Title: Metabolites in SAM-supplemented sam1 sam2 double-knockout Saccharomyces cerevisiae (negative-mode HILIC)

This S. cerevisiae strain (CEN.PK) lacks both S-adenosylmethionine synthetases and is grown with SAM in the medium. The sample is log-phase cells taken just before they were moved to SAM-free medium. Cells were quenched in cold methanol and extracted in hot ethanol. Metabolites were measured by a targeted negative-ion HILIC method.

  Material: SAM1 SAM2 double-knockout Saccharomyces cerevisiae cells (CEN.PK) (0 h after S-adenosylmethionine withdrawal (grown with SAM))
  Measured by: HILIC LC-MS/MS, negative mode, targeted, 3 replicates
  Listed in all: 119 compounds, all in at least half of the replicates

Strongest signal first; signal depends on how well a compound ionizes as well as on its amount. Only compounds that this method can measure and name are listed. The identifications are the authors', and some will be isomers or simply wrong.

Rank	Name	Found in
1	myo-Inositol	3/3
2	Inosine	3/3
3	NAD+	3/3
4	Hypoxanthine	3/3
5	Lactic acid	3/3
6	2-Isopropylmalic acid	3/3
7	Hexose phosphate	3/3
8	1,3-Bisphosphoglyceric acid	3/3
9	Glutathione	3/3
10	Trehalose	3/3
11	S-Adenosylhomocysteine	3/3
12	Glutathione disulfide	3/3
13	Malic acid	3/3
14	Methylmalonic acid	3/3
15	UDP-glucose	3/3
16	Succinic acid	3/3
17	Orotic acid	3/3
18	UDP-N-acetylglucosamine	3/3
19	Acetoacetic acid	3/3
20	4-Hydroxybenzoic acid	3/3
21	ATP	3/3
22	dGTP	3/3
23	Citraconic acid	3/3
24	NADP+	3/3
25	Maleic acid	3/3
26	NADH	3/3
27	Kynurenic acid	3/3
28	2-Hydroxyglutaric acid	3/3
29	Uracil	3/3
30	Glucose 6-phosphate	3/3
31	Fructose 6-phosphate	3/3
32	Citric acid	3/3
33	Sedoheptulose 1,7-bisphosphate	3/3
34	Citramalic acid	3/3
35	Dihydroorotic acid	3/3
36	Glyceraldehyde 3-phosphate	3/3
37	Uric acid	3/3
38	Ribose 1-phosphate	3/3
39	Xanthine	3/3
40	Gluconic acid	3/3
41	Erythrose 4-phosphate	3/3
42	Glycerol 3-phosphate	3/3
43	4-Pyridoxic acid	3/3
44	Dihydroxyacetone phosphate	3/3
45	Xanthosine	3/3
46	2-Oxoisovaleric acid	3/3
47	Orotidylic acid	3/3
48	Acetylphosphate	3/3
49	Fumaric acid	3/3
50	cis-Aconitic acid	3/3
51	Shikimate 3-phosphate	3/3
52	Taurine	3/3
53	4-Aminobenzoic acid	3/3
54	Ascorbic acid	3/3
55	2-Oxoglutaric acid	3/3
56	N-Acetylglucosamine 1-phosphate	3/3
57	Allantoic acid	3/3
58	dGDP	3/3
59	2-Hydroxyphenylacetic acid	3/3
60	Quinolinic acid	3/3
61	Pantothenic acid	3/3
62	Indoleacrylic acid	3/3
63	Pyrophosphate	3/3
64	Glyceric acid	3/3
65	Pyroglutamic acid	3/3
66	Deoxyribose 1-phosphate	3/3
67	Octulose 1,8-bisphosphate	3/3
68	Trehalose 6-phosphate	3/3
69	Glyoxylic acid	3/3
70	UTP	3/3
71	S-Ribosylhomocysteine	3/3
72	Hydroxyisocaproic acid	3/3
73	2,3-Bisphosphoglyceric acid	3/3
74	Octulose 8-phosphate	3/3
75	Carbamoyl phosphate	3/3
76	cAMP	3/3
77	Glucose 1-phosphate	3/3
78	Xanthurenic acid	3/3
79	Pyruvic acid	3/3
80	Aminoadipic acid	3/3
81	Thymidine	3/3
82	Carbamoylaspartic acid	3/3
83	Phenylpyruvic acid	3/3
84	NADPH	3/3
85	Deoxyuridine	3/3
86	Phosphoenolpyruvic acid	3/3
87	N-Acetylalanine	3/3
88	Nicotinic acid	3/3
89	2,4-Dihydroxybenzoic acid	3/3
90	2-Oxo-4-methylthiobutanoic acid	3/3
91	FMN	3/3
92	Isocitric acid	3/3
93	IDP	3/3
94	2-Oxohexanoic acid	3/3
95	dCDP	3/3
96	2-Keto-gluconic acid	3/3
97	TMP	3/3
98	Vanillylmandelic acid	3/3
99	Fructose 1,6-bisphosphate	3/3
100	CDP-choline	3/3
101	Farnesyl pyrophosphate	3/3
102	UDP	3/3
103	Oxaloacetic acid	2/3
104	6-Phosphogluconic acid	3/3
105	Glycolic acid	3/3
106	Indole-3-carboxylic acid	3/3
107	Glucaric acid	3/3
108	Phenyllactic acid	3/3
109	CDP	3/3
110	Succinyl-CoA	3/3
111	Guanidoacetic acid	3/3
112	6-Phosphogluconolactone	3/3
113	Guanosine 3',5'-bis(diphosphate)	3/3
114	dUMP	3/3
115	3-Phosphoglyceric acid	2/3
116	Uridine	3/3
117	Adenosine 5'-phosphosulfate	3/3
118	Geranyl pyrophosphate	2/3
119	Gluconolactone	2/3

myo-Inositol, inosine and NAD+ give the strongest signals, with trehalose, glycolytic phosphates, UDP-glucose and TCA-cycle acids also well represented. Signal in a targeted assay depends on each compound's ionization, so the order is only a rough guide to concentration.